Title: Acylcarnitines in rat intestine after sham surgery and water gavage

Rats underwent a sham operation, the control for vertical sleeve gastrectomy, and were gavaged with water 2 h before the intestine was collected. Acylcarnitines are fatty acids and other acyl groups joined to carnitine so they can enter mitochondria for beta-oxidation, so tissue acylcarnitines are read as a sign of fatty acid oxidation.

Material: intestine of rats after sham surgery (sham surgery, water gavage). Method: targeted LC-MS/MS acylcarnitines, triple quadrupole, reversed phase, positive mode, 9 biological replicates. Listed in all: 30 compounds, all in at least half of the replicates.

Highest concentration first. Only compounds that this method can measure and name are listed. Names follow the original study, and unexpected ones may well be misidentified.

1. Carnitine
2. CAR 2:0
3. CAR 4:0
4. CAR 18:1
5. CAR 3:0
6. CAR 16:0
7. CAR 18:0
8. CAR 5:0	found in 8 of 9
9. CAR 16:1
10. CAR 14:0
11. CAR 20:1
12. CAR 6:0	found in 8 of 9
13. CAR 14:1
14. CAR 12:0
15. CAR 20:0
16. CAR 16:0;OH
17. CAR 18:2
18. CAR 20:4
19. CAR 10:0
20. CAR 18:2;OH
21. CAR 20:2
22. CAR 14:0;OH
23. CAR 12:1
24. CAR 8:0
25. CAR 14:2
26. CAR 12:0;OH
27. CAR 5:0;DC
28. CAR 10:1
29. CAR 20:3
30. CAR 8:1

Free carnitine and acetylcarnitine (CAR 2:0) far exceed every other species, as is usual in tissues, and butyrylcarnitine (CAR 4:0) comes next. Among long-chain species, oleoyl-, palmitoyl- and stearoylcarnitine are the most abundant. The study does not say which intestinal segment was sampled.